Title: Felis catus Phosphoglucomutase 5 (PGM5)

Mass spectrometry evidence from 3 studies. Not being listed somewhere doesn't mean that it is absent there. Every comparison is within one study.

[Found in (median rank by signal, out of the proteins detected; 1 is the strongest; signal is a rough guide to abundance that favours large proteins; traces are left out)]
* heart	no. 320 of 530 (1 study)
* skeletal muscle	no. 680 of 2100 (1 study)
* connective tissue	no. 1000 of 1800 (1 study)
* oocytes	no. 1600 of 3200 (1 study)